# Mus musculus Znf326 – DBIRD complex subunit ZNF326

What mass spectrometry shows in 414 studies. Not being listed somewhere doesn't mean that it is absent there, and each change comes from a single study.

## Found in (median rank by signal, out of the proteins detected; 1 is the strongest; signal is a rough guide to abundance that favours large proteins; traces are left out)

orthotopic ovarian tumor — rank 130 of 930 (1 study)
Neuro-2a cells — rank 980 of 6900 (3 studies, 690 to 1500)
forebrain excitatory neurons — rank 900 of 4700 (1 study)
induced regulatory T cells — rank 810 of 3800 (1 study)
round spermatids — rank 1000 of 6100 (2 studies, 820 to 1200)
spermatocytes — rank 1200 of 7000 (1 study)
pancreatic epithelial cells — rank 1200 of 5400 (1 study)
inhibitory forebrain neurons — rank 1000 of 3800 (1 study)
neural progenitor cells — rank 1100 of 4600 (2 studies, 900 to 1300)
fibroblasts — rank 1200 of 4800 (1 study)
microglia — rank 1400 of 7000 (5 studies, 1000 to 2200)
kidney medullary cells — rank 1100 of 4200 (1 study)
BMA3.1A7 cells — rank 1300 of 5500 (1 study)
podocytes — rank 1500 of 7400 (1 study)
neocortex — rank 1200 of 5100 (1 study)
cortical neurons — rank 1300 of 5500 (7 studies, 620 to 1700)
cortical neurons (Mus musculus with West Nile virus) — rank 1300 of 4800 (1 study)
mIMCD-3 cells — rank 1300 of 5100 (2 studies, 940 to 1700)
J774A.1 cells — rank 1400 of 5900 (1 study)
retinal progenitor cells — rank 1300 of 4700 (1 study)
cerebral microvessels — rank 910 of 2300 (1 study)
cortical GFP-negative cells — rank 1200 of 3900 (2 studies, 980 to 1400)
NCU10K cells — rank 1200 of 3600 (1 study)
head — rank 1600 of 5800 (1 study)
activated CD4+ T cells — rank 1400 of 4600 (2 studies, 1200 to 1700)
MEF cells — rank 1500 of 5100 (1 study)
dentate gyrus granule cell layer — rank 1300 of 3700 (1 study)
neuroblastoma tumor — rank 2000 of 8200 (2 studies, 1700 to 2300)
RIL-175 cells — rank 980 of 1900 (1 study)
neural stem cells — rank 1400 of 4000 (3 studies, 1400 to 1800)
embryo head — rank 2000 of 7400 (1 study)
embryo — rank 1700 of 5700 (1 study)
ovary — rank 1900 of 6900 (2 studies, 1600 to 2200)
naive CD4+ T cells — rank 1500 of 4200 (2 studies, 1400 to 1600)
C2C12 cells — rank 1800 of 6100 (2 studies, 1600 to 2000)
cortical thymic epithelial cells — rank 1300 of 2900 (1 study)
lung tumor — rank 1700 of 5000 (2 studies, 920 to 2400)
Hoxb8 progenitor cells — rank 1600 of 4800 (1 study)
cardiac outflow tract — rank 1900 of 6200 (1 study)
spinal cord stem cell cultures — rank 1700 of 4900 (1 study)
small cell lung cancer cells — rank 1800 of 5700 (1 study)
calvarial osteoblasts — rank 1700 of 4800 (1 study)
forebrain — rank 2100 of 7600 (1 study)
tenocytes — rank 1900 of 6200 (1 study)
primary neurons — rank 2400 of 9200 (1 study)
Y1 cells — rank 1400 of 3400 (1 study)
MutuDC cells — rank 2000 of 6400 (1 study)
B16 cells — rank 1900 of 5600 (1 study)
GT1-7 cells — rank 1600 of 4200 (1 study)
bone marrow pro/pre-B cells — rank 1600 of 4200 (1 study)
spermatogonia — rank 2100 of 7300 (1 study)
CLU177 cells — rank 1600 of 4100 (1 study)
blood progenitor cells — rank 2300 of 8300 (1 study)
hepatocytes — rank 2100 of 6600 (3 studies, 2000 to 2400)
muscle stem cells — rank 2000 of 5900 (2 studies, 1500 to 2500)
fetal liver HSPCs — rank 1600 of 3800 (1 study)
MIN6 cells — rank 2000 of 5600 (2 studies, 1100 to 2900)
Pfa1 cells — rank 1700 of 4100 (1 study)
glomeruli — rank 2600 of 9700 (1 study)
astrocytes — rank 2200 of 6800 (2 studies, 2200 to 2300)
neural retina — rank 2200 of 6200 (2 studies, 1900 to 2400)
olfactory bulb — rank 2000 of 5200 (2 studies, 1900 to 2100)
primary myoblasts — rank 1900 of 5000 (2 studies, 1500 to 2400)
pancreatic islets — rank 2300 of 7200 (4 studies, 2200 to 2500)
BV-2 cells — rank 2200 of 6200 (3 studies, 1600 to 2900)
E0771 cells — rank 2200 of 6000 (1 study)
hippocampal CA pyramidal cell layer — rank 1700 of 3800 (1 study)
pre-B cells — rank 1600 of 3000 (2 studies, 1400 to 1700)
mixed forebrain culture — rank 1600 of 3300 (1 study)
lymph node fibroblastic reticular cells — rank 1500 of 2800 (1 study)
kidney tubules — rank 2200 of 6100 (2 studies, 2100 to 2300)
spleen B cells — rank 2200 of 5900 (2 studies, 1900 to 2500)
Th17 cells — rank 2200 of 6000 (1 study)
lung tumor-derived cells — rank 1300 of 2000 (1 study)
hippocampal neurons — rank 2500 of 7300 (2 studies, 1900 to 3000)
retina — rank 2000 of 4500 (7 studies, 1300 to 3500)
embryonic fibroblasts — rank 2000 of 4800 (22 studies, middle half 1600 to 2400)
NIH-3T3 cells — rank 2000 of 4600 (6 studies, 1700 to 2700)
3T3-L1 adipocytes — rank 1600 of 3000 (1 study)
pulmonary artery smooth muscle cells — rank 1400 of 2200 (1 study)
hepatoma cells — rank 2800 of 8600 (1 study)
bEnd.3 cells — rank 2200 of 5300 (2 studies, 1900 to 2500)
cerebral cortex — rank 2400 of 6500 (10 studies, middle half 1700 to 2900)
Ba/F3 cells — rank 2200 of 5300 (2 studies, 2000 to 2400)
IMG microglial cells — rank 2700 of 7700 (2 studies, 2200 to 3100)
mammary tumor cells — rank 1600 of 2700 (1 study)
CD4+ T cells — rank 2600 of 7100 (7 studies, 2100 to 3300)
Hepa 1-6 cells — rank 2700 of 7800 (1 study)
RAW264.7 cells — rank 2200 of 5100 (4 studies, 1600 to 2900)
colon epithelial cells — rank 2100 of 4700 (5 studies, 1600 to 2700)
B cells — rank 2400 of 6000 (1 study)
testis — rank 2500 of 6600 (6 studies, 1500 to 4000)
lung fibroblasts — rank 2600 of 7100 (1 study)
cortical cultures (Mus musculus with Human alphaherpesvirus 1) — rank 2000 of 4100 (1 study)
glomerular endothelial cells — rank 2000 of 4000 (1 study)
intestinal epithelial cells — rank 2800 of 7300 (1 study)
cortical cultures — rank 1700 of 2700 (2 studies, 700 to 2600)
glomerulus — rank 2500 of 6100 (3 studies, 2000 to 2900)
pancreatic cancer cells — rank 2700 of 7100 (1 study)
alveolar type 2 cells — rank 2000 of 3700 (1 study)
bone marrow inflammatory monocytes — rank 2700 of 6700 (1 study)
immortalized bone marrow-derived macrophages — rank 2300 of 4800 (4 studies, 1400 to 2900)
tail tendon — rank 1600 of 2300 (1 study)
B16-F10 cells — rank 2900 of 7400 (1 study)
colon epithelium (Mus musculus with Citrobacter rodentium) — rank 2700 of 6300 (1 study)
intestinal organoids — rank 2300 of 4600 (3 studies, 1700 to 2600)
CD8+ T cells — rank 2800 of 6800 (10 studies, middle half 2700 to 3200)
Hoxb8-derived macrophages — rank 2300 of 4300 (1 study)
hippocampus — rank 2600 of 5700 (16 studies, middle half 2400 to 3100)
cerebellum — rank 2800 of 6300 (6 studies, 1200 to 3400)
pericytes — rank 2500 of 5000 (1 study)
immortalized macrophages — rank 2500 of 4900 (1 study)
activated B cells — rank 3100 of 7800 (2 studies, 3000 to 3200)
intestinal crypts — rank 2200 of 3800 (2 studies, 2000 to 2300)
large intestine — rank 3100 of 7300 (1 study)
dentate gyrus — rank 2200 of 3800 (2 studies, 1400 to 3000)
natural killer cells — rank 2500 of 4600 (1 study)
nucleus pulposus — rank 2400 of 4300 (1 study)
preMegE bone marrow progenitors — rank 2400 of 4200 (1 study)
cortico-hippocampal neurons — rank 2300 of 4000 (1 study)
thymus — rank 3300 of 7900 (2 studies, 2700 to 3900)
AML12 cells — rank 2800 of 5600 (2 studies, 2100 to 3400)
skin fibroblasts — rank 2700 of 5400 (1 study)
kidney glomerulus — rank 3500 of 8800 (1 study)
lung adenocarcinoma cells — rank 2800 of 5500 (1 study)
peritoneal mast cells — rank 2600 of 4700 (1 study)
naive CD8+ T cells — rank 2600 of 4700 (2 studies, 2100 to 3100)
dorsal root ganglion — rank 3600 of 8800 (2 studies, 3500 to 3700)
striatum — rank 3100 of 6500 (5 studies, 2400 to 4600)
liver endothelial cells — rank 2400 of 4100 (1 study)
cultured microglia — rank 3200 of 7000 (1 study)
circle of Willis — rank 2400 of 4000 (1 study)
paw skin — rank 3200 of 6900 (2 studies, 2900 to 3500)
distal colon — rank 3000 of 6000 (1 study)
liver-recruited macrophages — rank 2600 of 4600 (1 study)
kidney — rank 3000 of 5900 (15 studies, middle half 2800 to 3400)
peritoneal macrophages — rank 3200 of 6800 (1 study)
hematopoietic progenitor cells — rank 3200 of 6600 (1 study)
mesangial cells — rank 2300 of 3500 (1 study)
LLC cells — rank 2900 of 5500 (1 study)
prefrontal cortex — rank 3000 of 5700 (2 studies, 2900 to 3100)
aorta — rank 2700 of 4600 (2 studies, 2100 to 3300)
iKras PDAC cells — rank 2800 of 5100 (1 study)
preCFU-E bone marrow progenitors — rank 2600 of 4400 (1 study)
ileum — rank 3100 of 6100 (1 study)
marginal zone B cells — rank 2800 of 4900 (1 study)
liver — rank 3000 of 5600 (45 studies, middle half 2600 to 3400)
reprogrammed hepatocytes — rank 2500 of 3800 (1 study)
splenic marginal zone B cells — rank 2800 of 4900 (1 study)
lineage-negative bone marrow cells — rank 2500 of 4000 (1 study)
brain endothelial cells — rank 3000 of 5500 (3 studies, 1900 to 3800)
subcutaneous white adipose tissue — rank 3400 of 7100 (2 studies, 3300 to 3500)
small intestine epithelium — rank 2700 of 4200 (2 studies, 2500 to 2800)
gastruloids — rank 2900 of 5000 (1 study)
Th2 cells — rank 3500 of 7200 (1 study)
brain — rank 3200 of 6000 (24 studies, middle half 2400 to 3600)
embryonic stem cells — rank 3000 of 5400 (16 studies, middle half 2600 to 3200)
LM3 cells — rank 3100 of 5800 (1 study)
proximal colon — rank 3200 of 5900 (1 study)
colon — rank 4000 of 8800 (3 studies, 3100 to 4100)
lung — rank 3400 of 6400 (12 studies, middle half 2400 to 4000)
bone marrow-derived macrophages — rank 3400 of 6300 (5 studies, 1700 to 4300)
spinal cord macrophages — rank 3900 of 8400 (1 study)
bone marrow monocytes — rank 2700 of 4100 (1 study)
cancer-associated fibroblasts — rank 3200 of 5500 (1 study)
gonadal adipose tissue — rank 3500 of 6400 (1 study)
mini-oocytes — rank 3400 of 6000 (1 study)
hypothalamus — rank 3600 of 6700 (4 studies, 2700 to 4300)
cytotoxic T cells — rank 3600 of 6700 (4 studies, 2700 to 3900)
peritoneal exudate cells — rank 3000 of 4700 (1 study)
cortex — rank 2900 of 4200 (1 study)
thoracic aorta — rank 3900 of 7900 (1 study)
Paneth cells (Mus musculus with Salmonella enterica) — rank 3000 of 4600 (1 study)
stomach — rank 3900 of 7700 (3 studies, 3700 to 4300)
heart — rank 3200 of 4900 (5 studies, 1900 to 4100)
blood myeloid cells — rank 3500 of 6000 (1 study)
femur — rank 3600 of 6200 (1 study)
pancreatic cancer organoids — rank 3300 of 5100 (1 study)
sciatic nerve — rank 3900 of 7100 (2 studies, 3600 to 4200)
pluripotent stem cells — rank 3900 of 7000 (1 study)
epididymal white adipose tissue — rank 3600 of 6100 (2 studies, 2900 to 4300)
T cells — rank 3600 of 6100 (3 studies, 2800 to 4400)
activated splenocytes — rank 3300 of 5000 (1 study)
Paneth cells — rank 3200 of 4600 (1 study)
AML cells — rank 3500 of 5600 (1 study)
small intestine — rank 3400 of 5200 (1 study)
intestine — rank 4300 of 7800 (2 studies)
spleen — rank 4400 of 8100 (7 studies, 2300 to 5200)
CGR8 cells — rank 3900 of 6000 (1 study)
forearm bone — rank 4000 of 6400 (1 study)
visceral adipose tissue — rank 4000 of 6400 (2 studies, 2800 to 5300)
brown adipose tissue — rank 3900 of 6000 (3 studies, 3100 to 5100)
adipose tissue — rank 4200 of 6500 (1 study)
skeletal muscle — rank 4500 of 7500 (2 studies, 4200 to 4900)
lymph node T cells — rank 4400 of 7000 (1 study)
splenic red pulp macrophages — rank 4300 of 6400 (1 study)
pelvis — rank 4200 of 6100 (1 study)
γδT17 cells — rank 4200 of 6100 (1 study)
subcutaneous adipose tissue — rank 5300 of 8700 (1 study)
pancreas — rank 5400 of 7900 (1 study)

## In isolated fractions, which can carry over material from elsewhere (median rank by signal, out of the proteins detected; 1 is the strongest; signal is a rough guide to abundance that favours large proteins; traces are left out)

liver, nucleus — rank 100 of 2800 (1 study)
brain, pericentric heterochromatin — rank 140 of 2800 (1 study)
brain, nucleus — rank 160 of 3100 (1 study)
liver, pericentric heterochromatin — rank 160 of 2100 (1 study)
C2C12 cells, nucleus — rank 380 of 5800 (1 study)
pachytene/diplotene/diakinesis spermatocytes, chromatin — rank 240 of 2000 (1 study)
leptotene/zygotene spermatocytes, chromatin — rank 240 of 1700 (1 study)
induced regulatory T cells, cell surface — rank 340 of 2400 (1 study)
iKras PDAC cells, RNA-bound proteins (OOPS interface) — rank 380 of 2200 (1 study)
embryonic fibroblasts, chromatin gradient fraction 2 — rank 350 of 1900 (1 study)
early differentiated embryonic stem cells, chromatin — rank 670 of 4200 (1 study)
embryonic stem cells, chromatin — rank 690 of 3500 (4 studies, 530 to 1100)
pluripotent stem cells, chromatin — rank 1100 of 5600 (1 study)
kidney, nuclear extract — rank 1300 of 7200 (1 study)
embryonic stem cells, nucleus — rank 1300 of 6700 (1 study)
epiblast stem cells, chromatin — rank 1100 of 4000 (1 study)
liver, nuclear extract — rank 1500 of 6500 (1 study)
cortical neuron soma, soma — rank 1700 of 5800 (1 study)

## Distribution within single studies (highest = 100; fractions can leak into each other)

glomerular endothelial cells 100, mesangial cells 63, podocytes 46
microglia 100, BV-2 cells 25, cultured microglia 18
liver 100, large intestine 89, kidney 85, brain 78, down to bone marrow 31
dorsal root ganglion 100, paw skin 94, dorsal spinal cord 70, sciatic nerve 48
fractions of neural stem cells: nucleus 100, whole 26, cytosol 9

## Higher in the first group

Zbed6 knockout vs wild type — C2C12 mouse myoblast cells — 2×
CYLD-deficient vs wild-type, day 3 of reprogramming — mouse embryonic fibroblasts and early iPSC colonies during reprogramming with Yamanaka factors — 1.7× (n=3)
CYLD-deficient vs wild-type, day 4 of reprogramming — mouse embryonic fibroblasts and early iPSC colonies during reprogramming with Yamanaka factors — 1.7× (n=3)
48 h of epiblast-like cell induction vs untreated — mouse embryonic stem cells (E14TG2a) differentiated towards epiblast-like cells — 1.7× (n=4)
serum/LIF steady state vs 2iL ground state — mouse E14Tg2a embryonic stem cells — 2.8× (n=3)
epiblast-like stem cells (72 h) vs 2iL ground state — mouse E14Tg2a embryonic stem cells — 2.4× (n=3)
2iL to serum/LIF for 1 day vs 2iL — mouse E14Tg2a embryonic stem cells — 2.2× (n=3)
2iL to serum/LIF for 3 days vs 2iL — mouse E14Tg2a embryonic stem cells — 2.3× (n=3)
2iL to serum/LIF for 7 days vs 2iL — mouse E14Tg2a embryonic stem cells — 1.9× (n=3)
mTOR inhibitor (48 h) vs untreated — mouse E14 embryonic stem cells — 1.9× (n=3)
epiblast-like cells (48 h differentiation) vs naive embryonic stem cells, both wild type — epiblast-like cells differentiated for 48 h from mouse J1 embryonic stem cells vs naive mouse J1 embryonic stem cells cultured in 2i/LIF — 3.1× (n=3)
48 h vs 0 h — mouse embryonic stem cell-derived gastruloids — 1.7× (n=3)
72 h vs 0 h — mouse embryonic stem cell-derived gastruloids — 1.9× (n=3)
96 h vs 0 h — mouse embryonic stem cell-derived gastruloids — 2.2× (n=3)
120 h vs 0 h — mouse embryonic stem cell-derived gastruloids — 2.5× (n=3)
LPS (6 h) vs untreated — immortalized mouse macrophages (wild type) — 1.9× (n=3)
24 h 2D culture of primary hepatocytes vs whole liver — primary hepatocytes isolated from liver of adult male C57BL/6NTac mice and 2D-cultured vs liver of adult male C57BL/6NTac mice — 1.5× (n=8)
spared nerve injury vs sham surgery, 14 days after — sciatic nerve of 4-week-old male mice — 1.5× (n=6)

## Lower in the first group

FOXO inhibitor vs none, both under mTOR inhibitor for 5 days — single pre-implantation mouse embryos — 1.7× (n=4)
FOXO inhibitor vs none, both with L-carnitine under mTOR inhibitor for 5 days — single pre-implantation mouse embryos — 1.7× (n=5)
4 weeks vs 1 week of age — brain of C57BL/6J mice — 2.3× (n=9)
high-fat diet vs normal chow diet — interscapular brown adipose tissue of mice — 1.4× (n=4)
CHIR99021 only (PD0325901 withdrawn) for 3 days vs 2iL — mouse E14Tg2a embryonic stem cells — 2.1× (n=3)
day 4 neutrophils vs day 0 progenitors, control cells — neutrophils differentiated from mouse Hoxb8 cells for 4 days vs mouse Hoxb8 cell-derived progenitors, before differentiation — 3.3× (n=3)
4 weeks vs 1 week of age — kidney of C57BL/6J mice — 1.8× (n=10)
Mettl9 knockout vs wild type — neural stem cells differentiated in culture from mouse E14 embryonic stem cells — 1.6× (n=3)
valinomycin with oleic acid vs valinomycin alone — mouse NIH-3T3 fibroblasts — 2.1× (n=3)

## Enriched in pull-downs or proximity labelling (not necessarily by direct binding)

UV cross-linked vs non-cross-linked, wild type — RNA-bound peptides from brain cells of 12-week-old wild-type and R6/2 Huntington's disease model mice — 190× (n=5)
UV cross-linked vs non-cross-linked, R6/2 model — RNA-bound peptides from brain cells of 12-week-old wild-type and R6/2 Huntington's disease model mice — 270× (n=5)
Twinkle-K320E-APEX2 vs empty vector — APEX2 proximity-labelling streptavidin pull-downs from mouse C2C12 myoblasts — quantified only in K320E-APEX2 (n=3)
C15-TurboID proximity labeling vs 802-TurboID control — streptavidin pull-downs from mouse cells expressing ectromelia virus C15 protein constructs — 2.2× (n=5)
EdU pulse-chase (2 h) vs DMSO control with 2 h chase — streptavidin pull-downs of EdU-labelled DNA-bound proteins from murine polyomavirus-infected C57 mouse embryonic fibroblasts — 4.6× (n=5)
EU-labelled vs no-EU control, 0 h of NANOG degradation — EU-RNA click-chemistry pull-downs from mouse embryonic stem cells — quantified only in EU 0 h (n=3)
EU-labelled vs no-EU control, 6 h of NANOG degradation — EU-RNA click-chemistry pull-downs from mouse embryonic stem cells — 2.5× (n=3)
CLOCK pull-down vs IgG control, ZT7 — chromatin immunoprecipitates from formaldehyde-crosslinked liver of C57BL/6N mice — 5.3× (n=4)
GST-Zfp697 pull-down vs GST alone — GST pull-downs from nuclear extracts of livers of adult male C57BL/6N mice — quantified only in GST-Zfp697 (n=3)
CLOCK pull-down vs IgG control, ZT4 — chromatin immunoprecipitates from formaldehyde-crosslinked lung of C57BL/6N mice — 4.6× (n=3)
BMAL1 pull-down vs IgG control, ZT7 — chromatin immunoprecipitates from formaldehyde-crosslinked lung of C57BL/6N mice — 5.4× (n=3)
CLOCK pull-down vs IgG control, ZT7 — chromatin immunoprecipitates from formaldehyde-crosslinked lung of C57BL/6N mice — 6.5× (n=3)
UV-crosslinked vs non-crosslinked oligo-dT pull-down, normoxia — oligo-dT pull-downs of mRNA-bound proteins from mouse mIMCD-3 cells — 3× (n=4)
UV-crosslinked vs non-crosslinked oligo-dT pull-down, hypoxia — oligo-dT pull-downs of mRNA-bound proteins from mouse mIMCD-3 cells — 2.5× (n=3)
5'tRF-Glu(CTC) mimic pull-down vs scrambled RNA pull-down — RNA pull-downs from mouse MIN6 insulinoma cells — 3× (n=4)
let-7c pull-down vs negative control RNA pull-down — RNA pull-downs from mouse Neuro-2a cells — 5× (n=3)
let-7c pull-down vs beads alone — RNA pull-downs from mouse Neuro-2a cells — quantified only in let-7c (n=3)
wild-type SFPQ pull-down vs empty vector — co-immunoprecipitations from mouse N2A cells expressing HA-tagged human SFPQ variants or empty vector — 9.8× (n=4)
altSFPQ pull-down vs empty vector — co-immunoprecipitations from mouse N2A cells expressing HA-tagged human SFPQ variants or empty vector — 7.5× (n=4)
NLS-truncated SFPQ pull-down vs empty vector — co-immunoprecipitations from mouse N2A cells expressing HA-tagged human SFPQ variants or empty vector — 5.3× (n=4)
wild-type SFPQ pull-down vs empty vector, both under oxidative stress — co-immunoprecipitations from mouse N2A cells expressing HA-tagged human SFPQ variants or empty vector — 2.7× (n=4); this study has 2 more such comparisons
Malat1 fragment 10 pull-down vs control RNA pull-down — RNA pull-downs from nuclear extract of mouse NSC-34 cells — 2.3× (n=2)
EED pull-down from wild-type vs Eed knockout cells — anti-EED pull-downs from mouse trophoblast stem cells — 2.2× (n=3)

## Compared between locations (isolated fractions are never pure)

brain capillary fraction vs whole brain lysate — Mus musculus — 1.5× higher (n=4)
GFP-positive interneurons vs GFP-negative cells, both from sham mice — Mus musculus — 1.8× higher (n=6)
BFP-positive vs reporter-negative cells — FACS-sorted cells from mouse embryonic stem cell-derived gastruloids — 2.3× lower (n=3)
lung vs liver, ZT7 — Mus musculus nuclear extract — 2.4× lower (n=3)
mesangial cells vs endothelial cells — Mus musculus — 1.6× lower (n=5)
nucleus vs whole cell input — mouse neural stem cells — 3.8× higher (n=4)
nucleus vs cytosol — mouse neural stem cells — 11× higher (n=4)
podocytes vs endothelial cells — Mus musculus — 2.2× lower (n=5)

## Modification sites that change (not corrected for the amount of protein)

S118 phosphorylation (O88291): HBSS starvation (1 h) vs fed DMEM, in ULK1-re-expressing cells — ULK1/ULK2 double knockout mouse embryonic fibroblasts — 1.8× lower (n=5)
S118 phosphorylation (O88291): high KCl (56 mM, 5 min) vs low KCl (5.6 mM, 5 min) — cultured hippocampal neurons from mouse embryos (DIV21) — 1.5× higher (n=4)
S118 phosphorylation (O88291): 32 °C vs 37 °C, both in 350 mOsm/l medium — quiescent primary lung fibroblasts from mice, grown to confluence in culture — 1.6× lower (n=2)
S56 phosphorylation (O88291): ruxolitinib and EPO vs EPO alone, wild-type JAK2 — mouse Ba/F3 pro-B cells expressing JAK2 — quantified only in WT EPO (n=4)
T375 phosphorylation (O88291): pilocarpine-induced status epilepticus vs mock treatment, both 4 h after, diazepam given to both — hippocampus of adult male C57BL/6N mice — 1.6× lower (n=4)